Vitis vinifera VIT_18s0001g06720 Rieske domain-containing protein

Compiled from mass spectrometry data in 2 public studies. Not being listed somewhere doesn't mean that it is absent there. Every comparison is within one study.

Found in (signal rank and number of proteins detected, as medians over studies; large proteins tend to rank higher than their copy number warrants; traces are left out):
  leaf (Vitis vinifera with Grapevine red blotch virus) — rank 190 of 3000 (1 study)
  leaf — rank 210 of 2900 (1 study)
  young leaf — rank 250 of 2400 (1 study)
  young leaf (Vitis vinifera with Grapevine red blotch virus) — rank 270 of 2400 (1 study)
  leaf petiole — rank 770 of 3900 (1 study)
  leaf petiole (Vitis vinifera with Grapevine red blotch virus) — rank 960 of 4000 (1 study)
  berry mesocarp — rank 870 of 1400 (1 study)

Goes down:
  berry mesocarp of Niagara Rosada grapevine; veraison vs pre-veraison: 2.9× (n=3)
  berry mesocarp of Niagara Rosada grapevine; post-veraison vs pre-veraison: quantified only in Pre-veraison (n=3)
  berry mesocarp of Niagara Rosada grapevine; post-veraison vs veraison: quantified only in Veraison (n=3)